**TG 61:2**

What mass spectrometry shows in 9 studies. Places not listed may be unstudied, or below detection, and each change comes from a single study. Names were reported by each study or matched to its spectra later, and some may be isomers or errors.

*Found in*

- blood plasma (Homo sapiens)  1 study
- blood serum (Homo sapiens)  1 study
- 22Rv1 cells (Homo sapiens)  1 study
- HCT116 cells (Homo sapiens)  1 study
- Hep3B cells (Homo sapiens)  1 study
- sciatic nerve (Mus musculus)  1 study
- kidney (Mus musculus)  1 study
- inguinal adipose tissue (Mus musculus)  1 study
- perigonadal adipose tissue (Mus musculus)  1 study
- blood plasma (Rattus norvegicus)  1 study
- supraspinatus muscle (Rattus norvegicus)  1 study

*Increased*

- outer layer of 3D spheroid vs 2D monolayer, in human HCT 116 colon carcinoma cells: 3.6-fold (n=4)
- oleic acid (24 h) vs basal medium, in wild-type PNPLA3 cells, in human Hep3B cells expressing wild-type PNPLA3: 1.6-fold (n=12)
- 10 days after rotator cuff tear vs before tear, in left supraspinatus muscle of rats: 8.3-fold (n=5)
- 60 days after rotator cuff tear vs before tear, in left supraspinatus muscle of rats: 35-fold (n=5)